## Cer 18:1;O2/22:4

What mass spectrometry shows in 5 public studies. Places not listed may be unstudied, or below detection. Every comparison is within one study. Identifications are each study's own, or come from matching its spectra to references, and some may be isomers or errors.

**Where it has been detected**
- esophagus (Homo sapiens) [1 study]
- T3M4 cells (Homo sapiens) [1 study]
- blood serum (Mus musculus) [1 study]
- liver (Mus musculus) [1 study]
- liver tumor (Mus musculus) [1 study]

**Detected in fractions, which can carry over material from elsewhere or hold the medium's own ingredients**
- SH-SY5Y cells, endolysosomes (Homo sapiens) [1 study]

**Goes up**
- deoxycholic acid in drinking water vs plain water, both on chow diet [serum of adult male C57BL/6 mice]: 1.9-fold (n=11)